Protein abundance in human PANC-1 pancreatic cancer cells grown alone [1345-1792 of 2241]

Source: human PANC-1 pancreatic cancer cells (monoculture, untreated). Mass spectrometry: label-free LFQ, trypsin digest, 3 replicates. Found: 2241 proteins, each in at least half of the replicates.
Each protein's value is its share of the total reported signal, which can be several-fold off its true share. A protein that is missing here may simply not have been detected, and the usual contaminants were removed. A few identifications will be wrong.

CDK6 (Cyclin-dependent kinase 6): 99 ppm; PICALM (Phosphatidylinositol-binding clathrin assembly protein): 99 ppm; COPS5 (COP9 signalosome complex subunit 5): 99 ppm; HSPA14 (Heat shock 70 kDa protein 14): 99 ppm; SP1/SP6/SP9/… (Transcription factor Sp1): 99 ppm; PHAX (Phosphorylated adapter RNA export protein): 99 ppm; PABPC4 (Polyadenylate-binding protein 4): 98 ppm; ATG5 (Autophagy protein 5): 98 ppm; DDX42 (ATP-dependent RNA helicase DDX42): 98 ppm; DDX23 (Probable ATP-dependent RNA helicase DDX23): 98 ppm; RAB10 (Ras-related protein Rab-10): 98 ppm; RPP30 (Ribonuclease P protein subunit p30): 98 ppm; SEC23A (Protein transport protein Sec23A): 98 ppm; CEP170 (Centrosomal protein of 170 kDa): 98 ppm; KGD4 (Alpha-ketoglutarate dehydrogenase component 4): 98 ppm; COPS3 (COP9 signalosome complex subunit 3): 98 ppm; RAB6A/RAB6B/RAB39A (Ras-related protein Rab-6A): 98 ppm, detected in 2 of 3; SEPTIN6 (Septin-6): 97 ppm; USP15 (Ubiquitin carboxyl-terminal hydrolase 15): 97 ppm; HEXIM1 (Protein HEXIM1): 97 ppm; POLE3 (DNA polymerase epsilon subunit 3): 97 ppm; NT5DC1 (5'-nucleotidase domain-containing protein 1): 97 ppm; DYNC1LI2 (Cytoplasmic dynein 1 light intermediate chain 2): 97 ppm; SRPK1 (SRSF protein kinase 1): 97 ppm; UFD1 (Ubiquitin recognition factor in ER-associated degradation protein 1): 97 ppm; PUS1 (Pseudouridylate synthase 1 homolog): 97 ppm; VPS37B (Vacuolar protein sorting-associated protein 37B): 96 ppm; EPDR1 (Mammalian ependymin-related protein 1): 96 ppm; POLR2L (DNA-directed RNA polymerases I, II, and III subunit RPABC5): 96 ppm.
PPP2R5D (Serine/threonine-protein phosphatase 2A 56 kDa regulatory subunit delta isoform): 96 ppm; ATXN2 (Ataxin-2): 96 ppm; IST1 (IST1 homolog): 96 ppm; GOPC (Golgi-associated PDZ and coiled-coil motif-containing protein): 96 ppm; CHURC1 (Protein Churchill): 95 ppm; NAPG (Gamma-soluble NSF attachment protein): 95 ppm; SRSF3 (Serine/arginine-rich splicing factor 3): 95 ppm; DCTN4 (Dynactin subunit 4): 95 ppm; PKN2 (Serine/threonine-protein kinase N2): 95 ppm; NECAP2 (Adaptin ear-binding coat-associated protein 2): 94 ppm; RPL9 (Large ribosomal subunit protein uL6): 94 ppm; EPS8L2 (Epidermal growth factor receptor kinase substrate 8-like protein 2): 94 ppm; ILKAP (Integrin-linked kinase-associated serine/threonine phosphatase 2C): 94 ppm; LANCL2 (LanC-like protein 2): 94 ppm; H1-0 (Histone H1.0): 94 ppm; FOXK1 (Forkhead box protein K1): 94 ppm; UPF1 (Regulator of nonsense transcripts 1): 94 ppm; RPL37A (Large ribosomal subunit protein eL43): 94 ppm; PRPSAP2 (Phosphoribosyl pyrophosphate synthase-associated protein 2): 93 ppm; CHCHD5 (Coiled-coil-helix-coiled-coil-helix domain-containing protein 5): 93 ppm; OSTF1 (Osteoclast-stimulating factor 1): 93 ppm; MYPN (Myopalladin): 93 ppm; HERC4 (Probable E3 ubiquitin-protein ligase HERC4): 93 ppm; USP7 (Ubiquitin carboxyl-terminal hydrolase 7): 93 ppm; ACADVL (Very long-chain specific acyl-CoA dehydrogenase, mitochondrial): 93 ppm; WASHC2C/WASHC2A (WASH complex subunit 2C): 93 ppm; SMU1 (WD40 repeat-containing protein SMU1): 93 ppm; SNRPB2 (U2 small nuclear ribonucleoprotein B''): 93 ppm; NCKAP1 (Nck-associated protein 1): 93 ppm.
ZRANB2 (Zinc finger Ran-binding domain-containing protein 2): 93 ppm; RPAP3 (RNA polymerase II-associated protein 3): 93 ppm; RANBP3 (Ran-binding protein 3): 93 ppm; CDC5L (Cell division cycle 5-like protein): 92 ppm; LUC7L (Putative RNA-binding protein Luc7-like 1): 92 ppm; SSU72 (RNA polymerase II subunit A C-terminal domain phosphatase SSU72): 92 ppm; XRCC4 (DNA repair protein XRCC4): 92 ppm; VRK1 (Serine/threonine-protein kinase VRK1): 92 ppm; THUMPD1 (THUMP domain-containing protein 1): 92 ppm; ELAVL1 (ELAV-like protein 1): 92 ppm; RAE1 (mRNA export factor RAE1): 92 ppm; ASPSCR1 (Tether containing UBX domain for GLUT4): 91 ppm; GIPC1 (PDZ domain-containing protein GIPC1): 91 ppm; NLN (Neurolysin, mitochondrial): 91 ppm; TRIM21 (E3 ubiquitin-protein ligase TRIM21): 91 ppm; MSH2 (DNA mismatch repair protein Msh2): 91 ppm; SDF2 (Stromal cell-derived factor 2): 91 ppm; AP3D1 (AP-3 complex subunit delta-1): 91 ppm; NUFIP2 (FMR1-interacting protein NUFIP2): 91 ppm; NHERF2 (Na(+)/H(+) exchange regulatory cofactor NHE-RF2): 91 ppm; IGF2BP1 (Insulin-like growth factor 2 mRNA-binding protein 1): 91 ppm; SNX9 (Sorting nexin-9): 91 ppm; NT5C2 (Cytosolic purine 5'-nucleotidase): 91 ppm; CBX5 (Chromobox protein homolog 5): 91 ppm; TP53BP1 (TP53-binding protein 1): 91 ppm; UFM1 (Ubiquitin-fold modifier 1): 91 ppm, detected in 2 of 3; DCTN6 (Dynactin subunit 6): 90 ppm; HNRNPUL2 (Heterogeneous nuclear ribonucleoprotein U-like protein 2): 90 ppm; MCMBP (Mini-chromosome maintenance complex-binding protein): 90 ppm.
UPP1 (Uridine phosphorylase 1): 90 ppm; PDIA5 (Protein disulfide-isomerase A5): 90 ppm; MCCC1 (Methylcrotonoyl-CoA carboxylase subunit alpha, mitochondrial): 90 ppm; GM2A (Ganglioside GM2 activator): 89 ppm; UBA6 (Ubiquitin-like modifier-activating enzyme 6): 89 ppm; WBP11 (WW domain-binding protein 11): 89 ppm; ATP6V1B2 (V-type proton ATPase subunit B, brain isoform): 89 ppm; TRIP10 (Cdc42-interacting protein 4): 89 ppm; GNL1 (Guanine nucleotide-binding protein-like 1): 89 ppm; COPS6 (COP9 signalosome complex subunit 6): 89 ppm; MSH6 (DNA mismatch repair protein Msh6): 89 ppm; CIAO2B (Cytosolic iron-sulfur assembly component 2B): 89 ppm; GGPS1 (Geranylgeranyl pyrophosphate synthase): 89 ppm; RPL3 (Large ribosomal subunit protein uL3): 89 ppm; CRK (Adapter molecule crk): 89 ppm; AP2A2 (AP-2 complex subunit alpha-2): 89 ppm; LRRFIP2 (Leucine-rich repeat flightless-interacting protein 2): 89 ppm; FKBP5 (Peptidyl-prolyl cis-trans isomerase FKBP5): 88 ppm; SF3B5 (Splicing factor 3B subunit 5): 88 ppm; MTHFD1L (Monofunctional C1-tetrahydrofolate synthase, mitochondrial): 88 ppm; TYMP (Thymidine phosphorylase): 88 ppm; KIF2C (Kinesin-like protein KIF2C): 88 ppm; C11orf54 (Ester hydrolase C11orf54): 88 ppm; MRPS7 (Small ribosomal subunit protein uS7m): 88 ppm; PRPF6 (Pre-mRNA-processing factor 6): 88 ppm; PCLAF (PCNA-associated factor): 88 ppm; CHD4 (Chromodomain-helicase-DNA-binding protein 4): 88 ppm; KIF11 (Kinesin-like protein KIF11): 88 ppm; MRPS28 (Small ribosomal subunit protein bS1m): 88 ppm.
ACOT1/ACOT2 (Acyl-coenzyme A thioesterase 1): 88 ppm; SYAP1 (Synapse-associated protein 1): 87 ppm; MAP2K2 (Dual specificity mitogen-activated protein kinase kinase 2): 87 ppm; XPO5 (Exportin-5): 87 ppm; DRAP1 (Dr1-associated corepressor): 87 ppm; AAK1 (AP2-associated protein kinase 1): 87 ppm; RNF213 (E3 ubiquitin-protein ligase RNF213): 87 ppm; ITGB1 (Integrin beta-1): 87 ppm; RPL36 (Large ribosomal subunit protein eL36): 87 ppm; ARPC1A (Actin-related protein 2/3 complex subunit 1A): 87 ppm; SART3 (Spliceosome associated factor 3, U4/U6 recycling protein): 87 ppm; PDS5A (Sister chromatid cohesion protein PDS5 homolog A): 86 ppm; COPE (Coatomer subunit epsilon): 86 ppm; POLR2I (DNA-directed RNA polymerase II subunit RPB9): 86 ppm; HMGN4 (High mobility group nucleosome-binding domain-containing protein 4): 86 ppm, detected in 2 of 3; FAHD1 (Oxaloacetate tautomerase FAHD1, mitochondrial): 86 ppm; MEA1 (Male-enhanced antigen 1): 86 ppm; IWS1 (Protein IWS1 homolog): 86 ppm; UBR4 (E3 ubiquitin-protein ligase UBR4): 86 ppm; HNRNPLL (Heterogeneous nuclear ribonucleoprotein L-like): 86 ppm; CSK (Tyrosine-protein kinase CSK): 86 ppm; RGS10 (Regulator of G-protein signaling 10): 86 ppm; CEP43 (Centrosomal protein 43): 86 ppm; IGF2BP2 (Insulin-like growth factor 2 mRNA-binding protein 2): 85 ppm; TCHH (Trichohyalin): 85 ppm; TACC3 (Transforming acidic coiled-coil-containing protein 3): 85 ppm; REEP5 (Receptor expression-enhancing protein 5): 85 ppm; MTHFS (5-formyltetrahydrofolate cyclo-ligase): 85 ppm; SQOR (Sulfide:quinone oxidoreductase, mitochondrial): 85 ppm.
HSPBP1 (Hsp70-binding protein 1): 85 ppm; RNPEP (Aminopeptidase B): 85 ppm; HP1BP3 (Heterochromatin protein 1-binding protein 3): 85 ppm; CLPX (ATP-dependent clpX-like chaperone, mitochondrial): 84 ppm; IKBKG (NF-kappa-B essential modulator): 84 ppm; RPL28 (Large ribosomal subunit protein eL28): 84 ppm; OTUD6B (Deubiquitinase OTUD6B): 84 ppm; SEC24C (Protein transport protein Sec24C): 84 ppm; NCAPG (Condensin complex subunit 3): 83 ppm; CUL2 (Cullin-2): 83 ppm; MAGED2 (Melanoma-associated antigen D2): 83 ppm; PYCR2 (Pyrroline-5-carboxylate reductase 2): 83 ppm; HK1 (Hexokinase-1): 83 ppm; UBE2C (Ubiquitin-conjugating enzyme E2 C): 83 ppm; TFAM (Transcription factor A, mitochondrial): 83 ppm; ACO1 (Cytoplasmic aconitate hydratase): 83 ppm; KPNA3 (Importin subunit alpha-4): 83 ppm; TRMT10C (tRNA methyltransferase 10 homolog C): 83 ppm; LONP1 (Lon protease homolog, mitochondrial): 83 ppm; PSMB8 (Proteasome subunit beta type-8): 83 ppm; CTBP1 (C-terminal-binding protein 1): 83 ppm; RPL6 (Large ribosomal subunit protein eL6): 83 ppm; GEMIN5 (Gem-associated protein 5): 83 ppm; EHBP1 (EH domain-binding protein 1): 83 ppm, detected in 2 of 3; DAP3 (Small ribosomal subunit protein mS29): 82 ppm; PPP3CA (Protein phosphatase 3 catalytic subunit alpha): 82 ppm; DNMT1 (DNA (cytosine-5)-methyltransferase 1): 82 ppm; PLOD1 (Procollagen-lysine,2-oxoglutarate 5-dioxygenase 1): 82 ppm; RHOG (Rho-related GTP-binding protein RhoG): 82 ppm.
ADSL (Adenylosuccinate lyase): 82 ppm; IFT27 (Intraflagellar transport protein 27 homolog): 82 ppm; EDC4 (Enhancer of mRNA-decapping protein 4): 82 ppm; NUDCD3 (NudC domain-containing protein 3): 82 ppm; DPP9 (Dipeptidyl peptidase 9): 82 ppm; MAGOH/MAGOHB (Protein mago nashi homolog): 82 ppm; IDH3G (Isocitrate dehydrogenase [NAD] subunit gamma, mitochondrial): 82 ppm; HDDC2 (5'-deoxynucleotidase HDDC2): 81 ppm; SDHA (Succinate dehydrogenase [ubiquinone] flavoprotein subunit, mitochondrial): 81 ppm; STAM (Signal transducing adapter molecule 1): 81 ppm; CDK2 (Cyclin-dependent kinase 2): 81 ppm; SEC16A (Protein transport protein Sec16A): 81 ppm; RNGTT (mRNA-capping enzyme): 81 ppm; PPP1R18 (Phostensin): 81 ppm; TOM1L1 (TOM1-like protein 1): 81 ppm; RIC8A (Chaperone Ric-8A): 81 ppm; EPS15 (Epidermal growth factor receptor substrate 15): 81 ppm; DPF2 (Zinc finger protein ubi-d4): 81 ppm; PRKAA1 (5'-AMP-activated protein kinase catalytic subunit alpha-1): 81 ppm; OGDH (2-oxoglutarate dehydrogenase complex component E1): 80 ppm; NDC80 (Kinetochore protein NDC80 homolog): 80 ppm; CIP2A (Protein CIP2A): 80 ppm; ZNF185 (Zinc finger protein 185): 80 ppm; YY1 (Transcriptional repressor protein YY1): 80 ppm; POLR1D (DNA-directed RNA polymerases I and III subunit RPAC2): 80 ppm; RIPK1 (Receptor-interacting serine/threonine-protein kinase 1): 80 ppm; DCPS (m7GpppX diphosphatase): 80 ppm; RNF7 (RING-box protein 2): 80 ppm, detected in 2 of 3; WDR44 (WD repeat-containing protein 44): 80 ppm.
HSDL2 (Hydroxysteroid dehydrogenase-like protein 2): 80 ppm; PELO (Protein pelota homolog): 80 ppm; ATG16L1 (Autophagy-related protein 16-1): 80 ppm; TBCD (Tubulin-specific chaperone D): 80 ppm; THOC2 (THO complex subunit 2): 79 ppm; MT1X (Metallothionein-1X): 79 ppm, detected in 2 of 3; PMVK (Phosphomevalonate kinase): 79 ppm; TACO1 (Translational activator of cytochrome c oxidase 1): 79 ppm; RBMX (RNA-binding motif protein, X chromosome): 79 ppm; AHCYL1/AHCYL2 (S-adenosylhomocysteine hydrolase-like protein 1): 79 ppm; SMARCC1 (SWI/SNF complex subunit SMARCC1): 79 ppm; PRKACB (cAMP-dependent protein kinase catalytic subunit beta): 79 ppm; H3-3A (Histone H3.3): 79 ppm; GBE1 (1,4-alpha-glucan-branching enzyme): 79 ppm; WDHD1 (WD repeat and HMG-box DNA-binding protein 1): 79 ppm; MYO1C (Unconventional myosin-Ic): 79 ppm; NUBP1 (Cytosolic Fe-S cluster assembly factor NUBP1): 78 ppm; MRPS22 (Small ribosomal subunit protein mS22): 78 ppm; NUP62 (Nuclear pore glycoprotein p62): 78 ppm; MRPS9 (Small ribosomal subunit protein uS9m): 78 ppm; CDC73 (Parafibromin): 78 ppm; FAM114A1 (Protein NOXP20): 78 ppm; ENO2 (Gamma-enolase): 78 ppm; GIGYF2 (GRB10-interacting GYF protein 2): 77 ppm; ECI2 (Enoyl-CoA delta isomerase 2): 77 ppm; IRF2BP2 (Interferon regulatory factor 2-binding protein 2): 77 ppm; PRRC1 (Protein PRRC1): 77 ppm; COMMD6 (COMM domain-containing protein 6): 77 ppm; SMYD5 (Protein-lysine N-trimethyltransferase SMYD5): 77 ppm.
P3H1 (Prolyl 3-hydroxylase 1): 77 ppm; TOP2A (DNA topoisomerase 2-alpha): 77 ppm, detected in 2 of 3; MOB1A/MOB1B (MOB kinase activator 1A): 77 ppm; RNASEH2A (Ribonuclease H2 subunit A): 77 ppm; UBR7 (Putative E3 ubiquitin-protein ligase UBR7): 77 ppm; POGLUT3 (Protein O-glucosyltransferase 3): 77 ppm; ZMAT2 (Zinc finger matrin-type protein 2): 77 ppm; OXCT1 (Succinyl-CoA:3-ketoacid coenzyme A transferase 1, mitochondrial): 77 ppm; RAB13 (Ras-related protein Rab-13): 76 ppm; TIMM44 (Mitochondrial import inner membrane translocase subunit TIM44): 76 ppm; NFKBIB (NF-kappa-B inhibitor beta): 76 ppm; BCL10 (B-cell lymphoma/leukemia 10): 76 ppm; TAF10 (Transcription initiation factor TFIID subunit 10): 76 ppm; RPL7 (Large ribosomal subunit protein uL30): 76 ppm; BCAS2 (Pre-mRNA-splicing factor SPF27): 76 ppm; MRPL47 (Large ribosomal subunit protein uL29m): 76 ppm; MRPS12 (Small ribosomal subunit protein uS12m): 76 ppm; MRPL27 (Large ribosomal subunit protein bL27m): 76 ppm; MRPL46 (Large ribosomal subunit protein mL46): 76 ppm; MKI67 (Proliferation marker protein Ki-67): 76 ppm; ESYT1 (Extended synaptotagmin-1): 76 ppm; DIS3 (Exosome complex exonuclease RRP44): 76 ppm; ZC3HAV1L (Zinc finger CCCH-type antiviral protein 1-like): 76 ppm; NDUFS6 (NADH dehydrogenase [ubiquinone] iron-sulfur protein 6, mitochondrial): 75 ppm; RABIF (Guanine nucleotide exchange factor MSS4): 75 ppm; SPATS2L (SPATS2-like protein): 75 ppm; PLCB3 (1-phosphatidylinositol 4,5-bisphosphate phosphodiesterase beta-3): 75 ppm; TKFC (Triokinase/FMN cyclase): 75 ppm; C12orf57 (Protein C10): 75 ppm.
SNRPA (U1 small nuclear ribonucleoprotein A): 75 ppm; RPL21 (Large ribosomal subunit protein eL21): 75 ppm; TBRG4 (FAST kinase domain-containing protein 4): 74 ppm, detected in 2 of 3; PARN (Poly(A)-specific ribonuclease PARN): 74 ppm; FADD (FAS-associated death domain protein): 74 ppm; SRSF6/SRSF5/SRSF4 (Serine/arginine-rich splicing factor 6): 74 ppm; MRFAP1 (MORF4 family-associated protein 1): 74 ppm; RBM10 (RNA-binding protein 10): 74 ppm; RAP1GDS1 (Rap1 GTPase-GDP dissociation stimulator 1): 74 ppm; GNPNAT1 (Glucosamine 6-phosphate N-acetyltransferase): 74 ppm; RUFY1 (RUN and FYVE domain-containing protein 1): 74 ppm; UBE2T (Ubiquitin-conjugating enzyme E2 T): 74 ppm; RFC2 (Replication factor C subunit 2): 74 ppm, detected in 2 of 3; ARMC6 (Armadillo repeat-containing protein 6): 74 ppm; SAP30BP (SAP30-binding protein): 74 ppm; PTBP3 (Polypyrimidine tract-binding protein 3): 74 ppm; GMNN (Geminin): 73 ppm; ACAD9 (Complex I assembly factor ACAD9, mitochondrial): 73 ppm; Q6ZSR9 (Uncharacterized protein FLJ45252): 73 ppm; MCRIP1 (Mapk-regulated corepressor-interacting protein 1): 73 ppm; NENF (Neudesin): 73 ppm; EIF4G3 (Eukaryotic translation initiation factor 4 gamma 3): 73 ppm; CRLF3 (Cytokine receptor-like factor 3): 73 ppm; ABCF3 (ATP-binding cassette sub-family F member 3): 73 ppm; ATP6V1C1 (V-type proton ATPase subunit C 1): 73 ppm; GALK1 (Galactokinase): 73 ppm; INF2 (Inverted formin-2): 73 ppm; PUS7 (Pseudouridylate synthase 7 homolog): 73 ppm; RRP12 (RRP12-like protein): 73 ppm.
XPNPEP1 (Xaa-Pro aminopeptidase 1): 73 ppm; TRUB1 (Pseudouridylate synthase TRUB1): 73 ppm; CYB5R2 (NADH-cytochrome b5 reductase 2): 73 ppm; DUSP3 (Dual specificity protein phosphatase 3): 72 ppm; PAPSS2 (Bifunctional 3'-phosphoadenosine 5'-phosphosulfate synthase 2): 72 ppm; PMPCA (Mitochondrial-processing peptidase subunit alpha): 72 ppm; UGGT1 (UDP-glucose:glycoprotein glucosyltransferase 1): 72 ppm; TXN2 (Thioredoxin, mitochondrial): 72 ppm; NAPA (Alpha-soluble NSF attachment protein): 72 ppm; ME2 (NAD-dependent malic enzyme, mitochondrial): 72 ppm; HMGCL (Hydroxymethylglutaryl-CoA lyase, mitochondrial): 72 ppm; ASDURF (ASNSD1 upstream open reading frame protein): 71 ppm; BIN1 (Myc box-dependent-interacting protein 1): 71 ppm; CYFIP1 (Cytoplasmic FMR1-interacting protein 1): 71 ppm; TCEAL1 (Transcription elongation factor A protein-like 1): 71 ppm; CHMP1B (Charged multivesicular body protein 1b): 71 ppm; COLGALT1 (Procollagen galactosyltransferase 1): 71 ppm; MRPL11 (Large ribosomal subunit protein uL11m): 71 ppm; PLBD2 (Putative phospholipase B-like 2): 71 ppm; EPS15L1 (Epidermal growth factor receptor substrate 15-like 1): 71 ppm; NIBAN2 (Protein Niban 2): 71 ppm; NDRG3 (Protein NDRG3): 71 ppm; OGFR (Opioid growth factor receptor): 71 ppm; MRPL43 (Large ribosomal subunit protein mL43): 71 ppm; AK4 (Adenylate kinase 4, mitochondrial): 71 ppm; TNKS1BP1 (182 kDa tankyrase-1-binding protein): 71 ppm; THOP1 (Thimet oligopeptidase): 71 ppm; CHMP4A (Charged multivesicular body protein 4a): 71 ppm; ADPRS (ADP-ribosylhydrolase ARH3): 71 ppm.
CWC15 (Spliceosome-associated protein CWC15 homolog): 71 ppm; RPL36AL (Ribosomal protein eL42-like): 71 ppm; SRP68 (Signal recognition particle subunit SRP68): 71 ppm; RAB5C/RAB5A (Ras-related protein Rab-5C): 71 ppm; PRKACA (cAMP-dependent protein kinase catalytic subunit alpha): 71 ppm; VPS28 (Vacuolar protein sorting-associated protein 28 homolog): 71 ppm; PFKM (ATP-dependent 6-phosphofructokinase, muscle type): 71 ppm; RPL10A (Large ribosomal subunit protein uL1): 70 ppm; NR2C2AP (Nuclear receptor 2C2-associated protein): 70 ppm; MRPL24 (Large ribosomal subunit protein uL24m): 70 ppm; CWF19L1 (CWF19-like protein 1): 70 ppm; PDCD2L (Programmed cell death protein 2-like): 70 ppm, detected in 2 of 3; EIF2B4 (Translation initiation factor eIF2B subunit delta): 70 ppm; VPS4A (Vacuolar protein sorting-associated protein 4A): 70 ppm; SCRIB (Protein scribble homolog): 70 ppm; RBM25 (RNA-binding protein 25): 70 ppm; FECH (Ferrochelatase, mitochondrial): 70 ppm; PLEKHG2 (Pleckstrin homology domain-containing family G member 2): 70 ppm; POLR2D (DNA-directed RNA polymerase II subunit RPB4): 69 ppm; CBL (E3 ubiquitin-protein ligase CBL): 69 ppm; CASP7 (Caspase-7): 69 ppm; TCEAL4/TCEAL2 (Transcription elongation factor A protein-like 4): 69 ppm; SDF2L1 (Stromal cell-derived factor 2-like protein 1): 69 ppm; ABRAXAS2 (BRISC complex subunit Abraxas 2): 69 ppm; PDCL3 (Phosducin-like protein 3): 69 ppm; ISOC2 (Isochorismatase domain-containing protein 2): 69 ppm; PRPF31 (U4/U6 small nuclear ribonucleoprotein Prp31): 69 ppm; PURA (Transcriptional activator protein Pur-alpha): 69 ppm; TIMM9 (Mitochondrial import inner membrane translocase subunit Tim9): 69 ppm.
CWC27 (Spliceosome-associated protein CWC27 homolog): 69 ppm; DR1 (Protein Dr1): 69 ppm; GNAS/GNAL (Guanine nucleotide-binding protein G(s) subunit alpha isoforms XLas): 68 ppm; BAG6 (Large proline-rich protein BAG6): 68 ppm; EIF2B2 (Translation initiation factor eIF2B subunit beta): 68 ppm; RBM22 (Pre-mRNA-splicing factor RBM22): 68 ppm; PCYT2 (Ethanolamine-phosphate cytidylyltransferase): 68 ppm; NOSIP (Nitric oxide synthase-interacting protein): 68 ppm; ARID1A (AT-rich interactive domain-containing protein 1A): 68 ppm; SPAG5 (Sperm-associated antigen 5): 68 ppm; TSR1 (Pre-rRNA-processing protein TSR1 homolog): 68 ppm; UTRN (Utrophin): 68 ppm; ARFGAP3 (ADP-ribosylation factor GTPase-activating protein 3): 67 ppm; HMBS (Porphobilinogen deaminase): 67 ppm; TMA16 (Translation machinery-associated protein 16): 67 ppm; LSM8 (U6 snRNA-associated Sm-like protein LSm8): 67 ppm; CAB39 (Calcium-binding protein 39): 67 ppm; HDAC2 (Histone deacetylase 2): 67 ppm; CTBP2 (C-terminal-binding protein 2): 67 ppm; EXOSC8 (Exosome complex component RRP43): 67 ppm; LYPLA1 (Acyl-protein thioesterase 1): 67 ppm; MPP1 (55 kDa erythrocyte membrane protein): 67 ppm; PDE12 (2',5'-phosphodiesterase 12): 67 ppm; PWP1 (Periodic tryptophan protein 1 homolog): 67 ppm; LAMTOR5 (Ragulator complex protein LAMTOR5): 67 ppm, detected in 2 of 3; TRAF2 (TNF receptor-associated factor 2): 67 ppm; ICAM1 (Intercellular adhesion molecule 1): 67 ppm; MBNL2 (Muscleblind-like protein 2): 66 ppm; SMARCB1 (SWI/SNF-related matrix-associated actin-dependent regulator of chromatin subfamily B member 1): 66 ppm.
POLR2K (DNA-directed RNA polymerases I, II, and III subunit RPABC4): 66 ppm, detected in 2 of 3; IAH1 (Isoamyl acetate-hydrolyzing esterase 1 homolog): 66 ppm; USP39 (Ubiquitin carboxyl-terminal hydrolase 39): 66 ppm; NUCB2 (Nucleobindin-2): 66 ppm, detected in 2 of 3; MSRB3 (Methionine-R-sulfoxide reductase B3): 66 ppm; EGFR (Epidermal growth factor receptor): 66 ppm; HNRNPH3 (Heterogeneous nuclear ribonucleoprotein H3): 66 ppm; NQO2 (Ribosyldihydronicotinamide dehydrogenase [quinone]): 66 ppm; FBXO2 (F-box only protein 2): 66 ppm; IPO4 (Importin-4): 66 ppm; YARS2 (Tyrosine--tRNA ligase, mitochondrial): 66 ppm; PHLDB1 (Pleckstrin homology-like domain family B member 1): 66 ppm, detected in 2 of 3; SNRNP40 (U5 small nuclear ribonucleoprotein 40 kDa protein): 66 ppm; MRPL40 (Large ribosomal subunit protein mL40): 66 ppm; MAP7D1 (MAP7 domain-containing protein 1): 66 ppm; MRPS5 (Small ribosomal subunit protein uS5m): 66 ppm; UROD (Uroporphyrinogen decarboxylase): 66 ppm; EMG1 (Ribosomal RNA small subunit methyltransferase NEP1): 65 ppm; TJP2 (Tight junction protein 2): 65 ppm; AASDHPPT (L-aminoadipate-semialdehyde dehydrogenase-phosphopantetheinyl transferase): 65 ppm; PPM1B (Protein phosphatase 1B): 65 ppm; UBLCP1 (Ubiquitin-like domain-containing CTD phosphatase 1): 65 ppm; EHBP1L1 (EH domain-binding protein 1-like protein 1): 65 ppm; NTPCR (Cancer-related nucleoside-triphosphatase): 65 ppm; PROCR (Endothelial protein C receptor): 65 ppm; PRPF3 (U4/U6 small nuclear ribonucleoprotein Prp3): 65 ppm; COPS8 (COP9 signalosome complex subunit 8): 65 ppm; SNAP29 (Synaptosomal-associated protein 29): 65 ppm; GPHN (Gephyrin): 64 ppm.
GLA (Alpha-galactosidase A): 64 ppm; HBS1L (HBS1-like protein): 64 ppm; RFC4 (Replication factor C subunit 4): 64 ppm; MEMO1 (Protein MEMO1): 64 ppm; RTF2 (Replication termination factor 2): 64 ppm; LMCD1 (LIM and cysteine-rich domains protein 1): 64 ppm; RSU1 (Ras suppressor protein 1): 64 ppm; NUP214 (Nuclear pore complex protein Nup214): 64 ppm; XRCC1 (DNA repair protein XRCC1): 64 ppm; RTF1 (RNA polymerase-associated protein RTF1 homolog): 64 ppm; MAP2K3 (Dual specificity mitogen-activated protein kinase kinase 3): 64 ppm; BABAM1 (BRISC and BRCA1-A complex member 1): 64 ppm; MRPL17 (Large ribosomal subunit protein bL17m): 64 ppm; PABIR2 (PABIR family member 2): 64 ppm; PAIP1 (Polyadenylate-binding protein-interacting protein 1): 63 ppm; CANX (Calnexin): 63 ppm; NSRP1 (Nuclear speckle splicing regulatory protein 1): 63 ppm; CUL3 (Cullin-3): 63 ppm; POMP (Proteasome maturation protein): 63 ppm; NFKB2 (Nuclear factor NF-kappa-B p100 subunit): 63 ppm; HMMR (Hyaluronan mediated motility receptor): 63 ppm; RTCA (RNA 3'-terminal phosphate cyclase): 63 ppm; CGGBP1 (CGG triplet repeat-binding protein 1): 63 ppm; AAGAB (Alpha- and gamma-adaptin-binding protein p34): 63 ppm; WDR5 (WD repeat-containing protein 5): 63 ppm; PRPF8 (Pre-mRNA-processing-splicing factor 8): 63 ppm; PIP4K2A (Phosphatidylinositol 5-phosphate 4-kinase type-2 alpha): 62 ppm; ALDH7A1 (Alpha-aminoadipic semialdehyde dehydrogenase): 62 ppm; ZGPAT (Zinc finger CCCH-type with G patch domain-containing protein): 62 ppm.
SUPT6H (Transcription elongation factor SPT6): 62 ppm; CALCOCO2 (Calcium-binding and coiled-coil domain-containing protein 2): 62 ppm; MRPL19 (Large ribosomal subunit protein bL19m): 62 ppm; ERAP1 (Endoplasmic reticulum aminopeptidase 1): 62 ppm; MYO1B (Unconventional myosin-Ib): 62 ppm; RAB14 (Ras-related protein Rab-14): 62 ppm, detected in 2 of 3; ISG15 (Ubiquitin-like protein ISG15): 62 ppm; PTPA (Serine/threonine-protein phosphatase 2A activator): 62 ppm; NBN (Nibrin): 62 ppm; MVK (Mevalonate kinase): 62 ppm; COA6 (Cytochrome c oxidase assembly factor 6 homolog): 62 ppm; RBM27 (RNA-binding protein 27): 62 ppm; GBF1 (Golgi-specific brefeldin A-resistance guanine nucleotide exchange factor 1): 62 ppm.